Title: PIMREG – Protein PIMREG in Homo sapiens

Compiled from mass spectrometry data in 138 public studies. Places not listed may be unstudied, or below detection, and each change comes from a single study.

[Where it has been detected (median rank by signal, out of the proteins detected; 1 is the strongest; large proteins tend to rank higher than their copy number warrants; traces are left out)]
MO3.13 cells | #760 of 1700 (1 study)
NT2-D1 cells | #1400 of 4800 (1 study)
neural progenitor cells | #2200 of 7500 (2 studies, 2100 to 2300)
A549-ACE2 cells (Homo sapiens with Severe acute respiratory syndrome-related coronavirus) | #2100 of 5700 (1 study)
MAST109 cells | #2700 of 8700 (1 study)
COR-L24 cells | #2700 of 8500 (1 study)
A549-ACE2 cells (Homo sapiens with Severe acute respiratory syndrome coronavirus 2) | #2200 of 5700 (1 study)
Mast97 cells | #2800 of 8700 (1 study)
NCI-H2030 cells | #3000 of 7900 (1 study)
1321N1 cells | #3600 of 11000 (1 study)
KCNR cells | #3400 of 8700 (1 study)
NCI-H1975 cells | #3200 of 7900 (1 study)
KM12SM cells | #3000 of 6700 (1 study)
NCI-H660 cells | #3600 of 9500 (1 study)
induced pluripotent stem cells | #3300 of 7700 (14 studies, middle half 2600 to 4100)
embryoid bodies | #3300 of 7200 (1 study)
MD55A3 cells | #3500 of 7700 (1 study)
H9 embryonic stem cells | #2800 of 4600 (1 study)
LPS141 cells | #3900 of 8200 (1 study)
NCI-H23 cells | #3400 of 6100 (2 studies, 2100 to 4800)
BLM cells | #3900 of 7700 (1 study)
HT-29 cells | #3800 of 7500 (1 study)
Merkel cell carcinoma xenograft tumor (Homo sapiens with Mus musculus) | #4700 of 11000 (1 study)
SH-SY5Y cells | #4300 of 8700 (5 studies, 3100 to 6300)
TIG-3 cells | #3900 of 6700 (1 study)
SK-N-BE(2) cells (Homo sapiens with Human alphaherpesvirus 3) | #3500 of 5600 (1 study)
embryonic stem cells | #4000 of 7200 (5 studies, 1700 to 5200)
A549-ACE2 cells | #3600 of 5700 (1 study)
cerebral organoids | #3400 of 5100 (2 studies, 3200 to 3700)
HEK293T cells | #4200 of 7600 (5 studies, 2800 to 6300)
HEK293 cells | #4300 of 7700 (5 studies, 2900 to 6300)
PEO1 cells | #3900 of 6300 (1 study)
iPSC-derived cardiomyocytes | #5200 of 11000 (1 study)
iPSC-derived neurons | #4000 of 6300 (2 studies, 2800 to 5100)
KM12L4a cells | #3800 of 5600 (1 study)
HAP1 cells | #4400 of 7600 (5 studies, 1200 to 4700)
SK-N-BE(2) cells | #3800 of 5600 (1 study)
SW480 cells | #4700 of 8200 (4 studies, 3300 to 5000)
blastocyst | #3900 of 5800 (1 study)
PANC-1 cells | #4600 of 7800 (1 study)
A549 cells (Homo sapiens with Influenza A virus) | #4400 of 7100 (2 studies, 3300 to 5600)
cancer cell lines | #4500 of 7300 (1 study)
HCT116 cells | #5000 of 8700 (4 studies, 1800 to 6000)
SW620 cells | #4600 of 7300 (2 studies, 4600 to 4700)
NALM-6 cells | #4900 of 8100 (1 study)
OV231 cells | #4700 of 7200 (1 study)
Huh7 cells | #5500 of 9500 (2 studies, 4700 to 6200)
NCI-H929 cells | #5300 of 8500 (1 study)
SK-MEL-2 cells | #5100 of 8000 (1 study)
OV81.2 cells | #4900 of 7200 (1 study)
K562 cells | #5000 of 7500 (1 study)
MDA-MB-231 cells | #5600 of 9500 (2 studies, 5400 to 5800)
MIA PaCa-2 cells | #4800 of 7000 (1 study)
QBI-293 cells | #4900 of 7000 (1 study)
OVCAR-3 cells | #5000 of 7300 (1 study)
A375 cells | #5200 of 8000 (3 studies, 4600 to 5900)
trophectoderm-like cells | #5500 of 8600 (1 study)
MCF7 cells | #5300 of 7900 (2 studies, 5200 to 5500)
CD4+ T cells | #5300 of 7700 (1 study)
prostate cancer cells | #6100 of 9600 (1 study)
foreskin fibroblasts | #5900 of 8800 (1 study)
LS180 cells | #6900 of 11000 (1 study)
MDA-MB-468 cells | #7200 of 11000 (1 study)

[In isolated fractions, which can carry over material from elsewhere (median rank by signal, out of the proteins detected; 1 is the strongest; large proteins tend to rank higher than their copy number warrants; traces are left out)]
AMO-1 cells, cell surface | #470 of 2600 (1 study)
HAP1 cells, nucleus | #590 of 2400 (1 study)

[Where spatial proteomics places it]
nucleus | U2OS cells, HEK293 cells
nucleus/chromatin | U2OS cells

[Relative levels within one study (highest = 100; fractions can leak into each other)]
BT-549 cells 100, HCC1937 cells 60, HCC1954 cells 57, HCC1569 cells 51, down to SK-BR-3 cells 34
BT-20 cells 100, HCC1143 cells 89, MDA-MB-157 cells 78, SUM149PT cells 68, down to T47D cells 35
BT-549 cells 100, HCC1937 cells 78, HCC1599 cells 58, MDA-MB-468 cells 50, down to SUM185PE cells 36
induced pluripotent stem cells 100, embryoid bodies 84, foreskin fibroblasts 10
induced pluripotent stem cells 100, HT-29 cells 28, RKO cells 24
HPB-ALL cells 100, MHH-CALL-3 cells 52, 380 cells 45, Kasumi-2 cells 41, down to MN-60 cells 13
COR-L24 cells 100, TT cells 23, KYSE-270 cells 21, SU.86.86 cells 15
NCI-H2030 cells 100, NCI-H1975 cells 86, LPS141 cells 60, BLM cells 58, down to SK-MEL-147 cells 19
fractions of neural stem cells: nucleus 100, whole 55, cytosol 21

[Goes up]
human A375 melanoma cells | gemcitabine (20 nM, 24 h) vs untreated | 2-fold (n=3)
cultured human cells (FamC set) | Torin plus CK2 inhibitor vs Torin alone | 1.5-fold (n=4)
human fibroblast cells | Sendai virus (6 h) vs uninfected | 1.3-fold (n=2)
human fibroblast cells | Sendai virus (8 h) vs uninfected | 1.4-fold (n=2)
human HEK293 cells | COX6B1 knockout vs wild type | 3-fold (n=3)
human HEK293 cells | ATP5F1B knockout vs wild type | 1.9-fold (n=3)
human HEK293T cells | chronic heat stress 39 °C for 1 day vs 37 °C, wild type | 2.7-fold (n=3)
human HEK293T cells | chronic heat stress 39 °C for 4 days vs 37 °C, wild type | 1.7-fold (n=3)
human HEK293T cells | chronic heat stress 39 °C for 1 day vs 37 °C, Hsp90α knockout | 1.6-fold (n=3)
human HEK293T cells | chronic heat stress 39 °C for 4 days vs 37 °C, Hsp90α knockout | 1.5-fold (n=3)
human HEK293T cells | MG132 vs DMSO in complete medium | 1.8-fold (n=4)
human HEK293T cells | MLN4924 vs DMSO in complete medium | 1.7-fold (n=4)
human HFFF-TERT fibroblasts | MG132 (from 2 h after infection) vs no MG132, in vaccinia virus infection at 12 h | 1.5-fold (n=3)
human HMC3 microglial cells | Torin2 (24 h) vs DMSO | 2.1-fold (n=3)
human HT-1080 fibrosarcoma cells | elesclomol with CuCl2 vs vehicle (DMSO) | 1.5-fold (n=3)
human hTERT-RPE-1 cells synchronised with palbociclib | 6 h (S phase) vs 0 h after release from palbociclib arrest | 1.6-fold (n=2)
human hTERT-RPE-1 cells synchronised with palbociclib | 10 h (G2) vs 0 h after release from palbociclib arrest | 2.7-fold (n=2)
human hTERT-RPE-1 cells synchronised with palbociclib | 15 h (M/early G1) vs 0 h after release from palbociclib arrest | 3.5-fold (n=2)
human IMR90 lung fibroblasts | 8 uM Bortezomib (4 h) vs untreated, proliferative cells | 2-fold (n=4)
human IMR90 lung fibroblasts | 8 uM Bortezomib (4 h) vs untreated, senescent cells | 1.9-fold (n=4)
H9 human embryonic stem cells differentiating into induced neurons by NGN2 induction | day 1 vs day 0 of neuronal differentiation | 2.3-fold (n=2)
H9 human embryonic stem cells differentiating into induced neurons by NGN2 induction | day 2 vs day 0 of neuronal differentiation | 1.8-fold (n=2)
human induced pluripotent stem cells 201B7 vs human dermal fibroblasts HDF1388 in culture | iPSC 201B7 vs parental dermal fibroblasts | quantified only in iPSC (n=3)
human NGN3-inducible iPSC-derived neurons (NGN3m line) differentiated in culture | day 1 vs day 0 of doxycycline-induced NGN3 differentiation | 5.2-fold (n=3)
human K029A melanoma cells | pitavastatin plus GGPP vs pitavastatin alone, in BRAF-inhibitor resistant cells | 1.6-fold (n=3)
early-stage non-small cell lung cancer tumours | large cell neuroendocrine carcinoma vs adenocarcinoma | 2.5-fold (n=10)
human MEL202 uveal melanoma cells with SF3B1 R625G mutation | talazoparib (50 nM, 48 h) vs DMSO | 1.9-fold (n=3)
human OV231 ovarian cancer cells | wheldone (1 µM, 24 h) vs DMSO | 2.5-fold (n=3)
human OV81.2 ovarian cancer cells | wheldone (1 µM, 24 h) vs DMSO | 1.9-fold (n=3)
human OVCAR3 ovarian cancer cells | wheldone (1 µM, 24 h) vs DMSO | 1.9-fold (n=3)
human pancreatic ductal adenocarcinoma cells | sotorasib plus JWJ-01-306 vs sotorasib alone (5 days) | 2-fold (n=3)
human PaTu-8902 pancreatic cancer cells | 500 nM brequinar (24 h) vs DMSO | 1.4-fold (n=3)
human PaTu-8902 pancreatic cancer cells | 5 uM brequinar (24 h) vs DMSO | 1.9-fold (n=3)
human PaTu-8902 pancreatic cancer cells | 500 nM brequinar (7 days) vs DMSO | 1.9-fold (n=3)
human PaTu-8902 pancreatic cancer cells | 5 uM brequinar (7 days) vs DMSO | 2.1-fold (n=3)
human PaTu-8988T pancreatic cancer cells | 5 uM brequinar (24 h) vs DMSO | 2.2-fold (n=3)
human RD embryonal rhabdomyosarcoma cells | STAU1 knockdown vs control | 1.8-fold (n=3)
human SEM B-cell acute lymphoblastic leukemia cells carrying an auxin-inducible degron on CTCF | CTCF degradation by IAA (24 h) vs untreated | 1.4-fold (n=3)
human SEM B-cell acute lymphoblastic leukemia cells carrying an auxin-inducible degron on CTCF | CTCF degradation by IAA (48 h) vs untreated | 1.6-fold (n=3)
human SK-N-BE2 neuroblastoma cells | VZV infection (30 h) vs uninfected | 1.6-fold (n=4)
human SW620 colorectal adenocarcinoma cells expressing HLA-A*03:01 | chemotherapy vs DMSO | 1.8-fold (n=3)
human U251 glioblastoma cells under continuous temozolomide treatment | temozolomide for 3 days vs untreated | 1.5-fold (n=5)

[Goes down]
human A375 melanoma cells | gemcitabine plus JNK-IN-8 vs gemcitabine alone | 1.6-fold (n=3)
human A375 melanoma cells | vemurafenib (24 h) vs untreated | 4.9-fold (n=3)
human A431 epidermoid carcinoma cells | gefitinib (48 h) vs untreated, both with control siRNA | 1.4-fold (n=3)
human Calu-3 cells | SARS-CoV-2 infection (24 h) vs mock | 1.5-fold (n=3)
human cerebral organoids derived from stem cells | day 70 vs day 0 of differentiation | 2.3-fold (n=4)
10-week cortical organoids differentiated from human induced pluripotent stem cells vs human induced pluripotent stem cells (UCLiOO017-A-1 line) | cortical organoids (IDMA medium) vs undifferentiated iPSCs | quantified only in iPSC (n=3)
human neural stem cells differentiated in culture for 14 days vs human neural stem cells in culture | 14 days of differentiation (PBS) vs undifferentiated | 2.7-fold (n=3)
embryoid bodies differentiated from human H9 embryonic stem cells vs human H9 embryonic stem cells | embryoid body differentiation vs undifferentiated stem cells | 1.3-fold (n=3)
embryoid bodies differentiated from human HS980 embryonic stem cells vs human HS980 embryonic stem cells | embryoid body differentiation vs undifferentiated stem cells | 1.8-fold (n=3)
human HCC827 lung adenocarcinoma cells | gefitinib-resistant HCC827/GR vs parental HCC827 | quantified only in HCC827 parental (n=3)
human HEK293 cells | BI03058451 (1 µM, 24 h) vs DMSO | 2-fold (n=3)
human HEK293 cells | cycloheximide (100 µg/ml, 24 h) vs DMSO | 2-fold (n=3)
human HEK293 cells | CC-885 (1 µM, 24 h) vs DMSO | 2-fold (n=3)
human HEK293 cells | AOX expression in COX6B1 knockout vs COX6B1 knockout | 1.5-fold (n=3)
human HT29 colorectal cancer cells | PHD2 and GSTP1 double knockout vs control | 3.1-fold (n=3)
human Huh7 cells | 10 µM DUBTAC A1 (48 h) vs DMSO | 3.1-fold (n=3)
human Huh7 hepatoma cells | 10 mM FAC with copper vs untreated | 1.7-fold (n=4)
human Huh7 hepatoma cells | 10 mM FAC with copper vs 10 mM FAC alone | 2-fold (n=4)
NP-40-insoluble fraction of human IMR90 lung fibroblasts | replicative senescent vs proliferative | quantified only in Proliferative (n=4)
proliferative early-passage human IMR90 lung fibroblasts | serum starvation (0.01% FBS, 1 day) vs complete medium | quantified only in untreated (n=3)
human IMR90 lung fibroblasts | replicative senescence vs proliferative | 1.6-fold (n=4)
human IMR90 lung fibroblasts | replicative senescence vs proliferative, both treated with 8 uM Bortezomib for 4 h | 1.6-fold (n=4)
induced hepatocytes differentiated from human iPSCs in culture vs human induced pluripotent stem cells | induced hepatocytes vs iPSCs, both control | quantified only in iPSC control (n=5)
human hiPSC-derived Ngn2-induced neurons vs human hiPSCs | Ngn2-induced neurons (18 days) vs hiPSCs | 8.3-fold (n=2)
H9 human embryonic stem cells differentiating into induced neurons by NGN2 induction | day 10 vs day 0 of neuronal differentiation | 1.5-fold (n=2)
human iPSC-derived cells carrying doxycycline-inducible NGN2, cultured feeder-free | day 7 of neuronal induction vs undifferentiated iPSCs | quantified only in iPSC (n=3)
human iPSC-derived cells carrying doxycycline-inducible NGN2, cultured feeder-free | day 14 of neuronal induction vs undifferentiated iPSCs | 6.7-fold (n=3)
human iPSC-derived endothelial cells vs human induced pluripotent stem cells | iPSC-derived endothelial cells (day 21) vs undifferentiated iPSCs | quantified only in iPSC (n=3)
human induced pluripotent stem cells differentiated into keratinocytes in culture | day 17 of differentiation vs day 0 | quantified only in Day 0 (n=5)
human KOLF2.1J iPSCs differentiated into neurons in culture | day 7 of neuronal differentiation vs undifferentiated iPSCs | quantified only in day 0 (n=5)
human KOLF2.1J iPSCs differentiated into neurons in culture | day 10 of neuronal differentiation vs undifferentiated iPSCs | quantified only in day 0 (n=5)
human KOLF2.1J iPSCs differentiated into neurons in culture | day 14 of neuronal differentiation vs undifferentiated iPSCs | quantified only in day 0 (n=5)
human KOLF2.1J iPSCs differentiated into neurons in culture | day 21 of neuronal differentiation vs undifferentiated iPSCs | quantified only in day 0 (n=5)
human NGN3-inducible iPSC-derived neurons (NGN3m line) differentiated in culture | day 5 vs day 0 of doxycycline-induced NGN3 differentiation | quantified only in Day 0 (n=3)
human NGN3-inducible iPSC-derived neurons (NGN3m line) differentiated in culture | day 5 vs day 3 of doxycycline-induced NGN3 differentiation | quantified only in Day 3 (n=3)
human K029A melanoma cells | pitavastatin (24 h) vs DMSO, in BRAF-inhibitor resistant cells | 1.5-fold (n=3)
human LUHMES cells differentiated towards neurons in culture | day 15 of differentiation vs day 0, wild type | quantified only in WT day 0 (n=3)
human MCF7 breast cancer cells | tamoxifen-resistant (TAMR) vs parental, both serum-starved and unstimulated | quantified only in parental 0 min (n=3)
human MCF7 breast cancer cells | long-term estrogen-deprived (LTED) cells in their own estrogen-free medium vs parental cells in normal medium | 2-fold (n=3)
human MCF7 breast cancer cells | tamoxifen-resistant (TAMR) cells with 4-hydroxytamoxifen vs parental cells in normal medium | 1.8-fold (n=3)
human MCF7 breast cancer cells | long-term estrogen deprivation vs parental regular medium | 2.4-fold (n=3)
human MD55A3 melanoma cells | IFNγ (250 U/ml, 48 h) vs untreated | 57-fold (n=2)
human MM.1S multiple myeloma cells | palbociclib (24 h) vs DMSO | 2.1-fold (n=2)
human MM.1S multiple myeloma cells | YKL-06-102 (24 h) vs DMSO | 1.8-fold (n=2)
human MM.1S multiple myeloma cells | E14 (1 µM, 18 h) vs DMSO | 1.8-fold (n=4)
human NB1 neuroblastoma cells | ALKAL2 with lorlatinib vs ALKAL2 alone, 24 h | 2.1-fold (n=2)
human NCI-H510 small cell lung cancer cells with doxycycline-inducible ONECUT2 | ONECUT2 induction with doxycycline vs uninduced | 2.2-fold (n=4)
human NCI-H660 cells | compound T (48 h) vs DMSO | 2.2-fold (n=3)
human PANC-1 pancreatic cancer cells | RMC-7977 (24 h) vs DMSO | 2.3-fold (n=3)
human PANC-1 pancreatic cancer cells | RMC-7977 (168 h) vs DMSO | 1.6-fold (n=3)
human pancreatic ductal adenocarcinoma cells | sotorasib (3 days) vs DMSO | 2-fold (n=3)
human pancreatic ductal adenocarcinoma cells | JWJ-01-306 (3 days) vs DMSO | 2-fold (n=3)
human pancreatic ductal adenocarcinoma cells | sotorasib plus JWJ-01-306 vs sotorasib alone (3 days) | 1.5-fold (n=3)
human pancreatic ductal adenocarcinoma cells | sotorasib (5 days) vs DMSO | 3.7-fold (n=3)
human pancreatic ductal adenocarcinoma cells | JWJ-01-306 (5 days) vs DMSO | 1.5-fold (n=3)
human PC-3 prostate cancer cells | β-boswellic acid (50 µM, 48 h) vs untreated | quantified only in control (n=3)
human SH-SY5Y neuroblastoma cells | differentiation for 10 days vs undifferentiated, wild type | quantified only in WT undifferentiated (n=3)
human pluripotent stem cells differentiating into cerebral organoids | 8 days vs 0 min of differentiation | 1.6-fold (n=4)
human SW1222 colorectal cancer cells | hypoxia vs normoxia, both at pH 6.4 | 3-fold (n=3)
human SW1222 colorectal cancer cells | acidic pH 6.4 vs pH 7.4, both in hypoxia | 2.8-fold (n=3)
human SW620 colorectal adenocarcinoma cells | Pladienolide B (1.5 nM, 48 h) vs untreated | 1.3-fold (n=3)
human naive pluripotent stem cells differentiated in 2D culture toward trophectoderm | 2% DMSO vs N2B27 medium without DMSO | 3-fold
human VL-17A cells (HepG2 derivative overexpressing alcohol dehydrogenase and CYP2E1) | 100 mM ethanol for 48 h vs untreated | 1.9-fold (n=5)
human WERI-RB1 retinoblastoma cells | etoposide-resistant WERI-ETOR vs parental WERI-RB1 | 2.8-fold (n=5)

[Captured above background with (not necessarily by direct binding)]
anti-FLAG pull-downs from human HAP1 cells | HDAC1-FLAG pull-down vs control pull-down | 5.2-fold (n=3)
APEX proximity-labelling streptavidin pull-downs from human HEK293 cells expressing mu-opioid receptor | EYA4-APEX vs cytosolic APEX | 5.1-fold (n=3)
streptavidin-bead pull-downs from human HEK293T cell lysate | chromatosome (unmodified H1.2) pull-down vs empty beads | quantified only in chromatosome unmodified (n=3)

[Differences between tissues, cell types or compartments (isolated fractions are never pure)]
Homo sapiens | fibroblasts vs iPSCs | 9.3-fold lower (n=3)
Homo sapiens | foreskin fibroblasts vs HS980 embryonic stem cells | 1.6-fold lower (n=3)
Homo sapiens | HepG2 cells vs PH5CH hepatocytes | quantified only in PH5CH (n=3)
Homo sapiens | HT-29 cells vs iPSCs | 3.4-fold lower (n=3)
human neural stem cells | nucleus vs whole cell input | 1.8-fold higher (n=4)
human neural stem cells | nucleus vs cytosol | 4.8-fold higher (n=4)
Homo sapiens | RKO cells vs iPSCs | 4.2-fold lower (n=3)

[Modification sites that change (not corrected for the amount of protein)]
S131 phosphorylation (Q9BSJ6): human 5637 bladder cancer cells | hypoxia and glucose deprivation vs normoxia and glucose-replete | quantified only in 5637 normoxia (n=3)
S131 phosphorylation (Q9BSJ6): FACS-sorted erythroid cells from in vitro differentiation of human CD34+ hematopoietic stem and progenitor cells | orthochromatic stage vs polychromatophilic stage | 3.9-fold lower (n=4)
S131 phosphorylation (Q9BSJ6): human NCI-H358 lung cancer cells | MRTX1257 (24 h) vs DMSO | 2.1-fold lower (n=4)
S131 phosphorylation (Q9BSJ6): human MCF7 breast cancer cells | tamoxifen-resistant (TAMR) vs parental, both serum-starved and unstimulated | 5.9-fold lower (n=3)
S131 phosphorylation (Q9BSJ6): human MIA PaCa-2 pancreatic cancer cells | MRTX1257 (24 h) vs DMSO | 2.3-fold lower (n=4)
S131 phosphorylation (Q9BSJ6): human SW837 colorectal cancer cells | MRTX1257 (24 h) vs DMSO | 1.3-fold lower (n=4)
S135 phosphorylation (Q9BSJ6): human OVCAR5 ovarian cancer cells | cisplatin for 24 h vs untreated, V5 control cells | quantified only in V5 cisplatin 24h (n=4)
S137 phosphorylation (Q9BSJ6): human OVCAR5 ovarian cancer cells | cisplatin for 24 h vs untreated, V5 control cells | 1.9-fold higher (n=4)
S137 phosphorylation (Q9BSJ6): human OVCAR5 ovarian cancer cells | cisplatin for 24 h vs untreated, V5-CT45 cells | 2.8-fold higher (n=4)
S16 phosphorylation (Q9BSJ6): human 5637 bladder cancer cells | hypoxia and glucose deprivation vs normoxia and glucose-replete | quantified only in 5637 normoxia (n=3)
S16 phosphorylation (Q9BSJ6): human BT-474 cells | 10% serum (10 min) vs untreated | 1.6-fold higher (n=4)
S16 phosphorylation (Q9BSJ6): human NCI-H358 lung cancer cells | MRTX1257 (24 h) vs DMSO | 1.6-fold lower (n=4)
S16 phosphorylation (Q9BSJ6): human HaCaT cells | 10% serum (10 min) vs untreated | 1.6-fold higher (n=4)
S16 phosphorylation (Q9BSJ6): human MCF7 breast cancer cells | tamoxifen-resistant (TAMR) vs parental, both serum-starved and unstimulated | 6.2-fold lower (n=3)
S16 phosphorylation (Q9BSJ6): human OVCAR5 ovarian cancer cells | cisplatin for 24 h vs untreated, V5-CT45 cells | quantified only in CT45 cisplatin 24h (n=4)
S16 phosphorylation (Q9BSJ6): human retinal pigment epithelial cells | okadaic acid vs untreated | 1.4-fold lower (n=3)
S16 phosphorylation (Q9BSJ6): human RPE1 epithelial cells | DYRK1B-SFB overexpression (doxycycline, 36 h) vs DYRK1B control line | 5.3-fold lower (n=2)
S16 phosphorylation (Q9BSJ6): human SW-480 colorectal adenocarcinoma cells | LB-100 (4 µM, 12 h) vs untreated | 2.7-fold higher (n=4)
S199 phosphorylation (Q9BSJ6): human OVCAR5 ovarian cancer cells | cisplatin for 24 h vs untreated, V5-CT45 cells | quantified only in CT45 cisplatin 24h (n=4)